**Arabidopsis thaliana KTI5 – Kunitz trypsin inhibitor 5**

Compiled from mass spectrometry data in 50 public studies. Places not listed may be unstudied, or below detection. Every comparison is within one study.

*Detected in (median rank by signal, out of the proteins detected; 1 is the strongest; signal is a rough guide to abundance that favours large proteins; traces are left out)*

seed	#340 of 4400 (2 studies, 260 to 410)
root	#410 of 4800 (7 studies, 94 to 1200)
leaf trichomes	#220 of 940 (1 study)
leaf epidermis	#580 of 3700 (1 study)
leaf epidermis (Arabidopsis thaliana with Fusarium graminearum)	#610 of 3600 (1 study)
shoot	#970 of 6000 (3 studies, 500 to 1900)
seedling	#1100 of 3800 (17 studies, middle half 780 to 1300)
seedling (Arabidopsis thaliana with Actinacidiphila bryophytorum)	#970 of 2400 (1 study)
seedling (Arabidopsis thaliana with Actinacidiphila cocklensis)	#1100 of 2400 (1 study)
dry seed	#1400 of 2800 (1 study)
leaf	#1700 of 3100 (7 studies, 850 to 2100)
phyllosphere (Methylobacterium extorquens with Arabidopsis thaliana)	#1400 of 2200 (1 study)
rosette	#2300 of 4600 (2 studies, 2100 to 2400)
whole plant	#2300 of 4600 (5 studies, 1000 to 2600)

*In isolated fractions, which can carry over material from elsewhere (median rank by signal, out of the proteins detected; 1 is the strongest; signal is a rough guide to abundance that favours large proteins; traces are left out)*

rosette, apoplast	#39 of 820 (1 study)
leaf apoplast, apoplastic fluid (Arabidopsis thaliana with Albugo candida)	#120 of 2000 (1 study)
leaf apoplast, apoplastic fluid	#100 of 1400 (2 studies, 85 to 120)
leaf apoplast, apoplastic fluid (Arabidopsis thaliana with Albugo laibachii)	#130 of 2000 (1 study)
seedling-fungus co-culture, culture medium (Arabidopsis thaliana with Trichoderma harzianum)	#99 of 560 (1 study)
root, plasma membrane	#310 of 4800 (1 study)
leaf, apoplastic fluid	#230 of 1300 (1 study)
seed, monosomes	#1100 of 5900 (1 study)

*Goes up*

150 mM NaCl (24 h) vs control medium, in roots of 21-day-old Arabidopsis thaliana Col-0 seedlings: 1.5x (n=3)
90 min twilight vs 0 min twilight in wild type, in rosettes of Arabidopsis thaliana Col-0 plants grown in 12 h light/12 h dark: 1.5x (n=4)
Cvi-0 vs Col-0, imbibed seeds, polysomal fraction, in seeds of Arabidopsis thaliana accession Cvi-0 vs seeds of Arabidopsis thaliana accession Col-0: 4.4x (n=3)
100 mM NaCl vs no added NaCl, in culture medium of Arabidopsis thaliana seedlings co-cultivated with Trichoderma harzianum CBS 226.95 in liquid PNM medium: 8.1x (n=3)
proUBQ10::sfGFP-MfnG (OMY-producing) vs wild type, in shoots of 14-day-old Arabidopsis thaliana seedlings grown on MS Gelzan plates: 2.3x (n=3)
carbon starvation vs control with carbon, in atg8 nine-gene mutant, in Arabidopsis thaliana plants: 1.8x (n=4)

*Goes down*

150 mM NaCl for 2 days vs untreated, in Col-0, in seedlings of Arabidopsis thaliana Col-0: 1.8x (n=3)
nitrogen starvation vs control with nitrogen, in Arabidopsis thaliana Col-0 plants: 2.5x (n=4)
nitrogen starvation vs control with nitrogen, in atg5 knockout, in Arabidopsis thaliana plants: 2.8x (n=4)
nitrogen starvation vs control with nitrogen, in atg7 knockout, in Arabidopsis thaliana plants: 3.2x (n=4)
nitrogen starvation vs control with nitrogen, in atg8 nine-gene mutant, in Arabidopsis thaliana plants: 3.3x (n=4)

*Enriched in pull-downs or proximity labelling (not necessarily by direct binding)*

CASP1-TurboID vs cytosolic TurboID, in streptavidin pull-downs from roots of Arabidopsis thaliana seedlings fed biotin: quantified only in CASP1-TurboID (n=3)
CASP1-TurboID vs plasma membrane TurboID (SYP122), in streptavidin pull-downs from roots of Arabidopsis thaliana seedlings fed biotin: quantified only in CASP1-TurboID (n=3)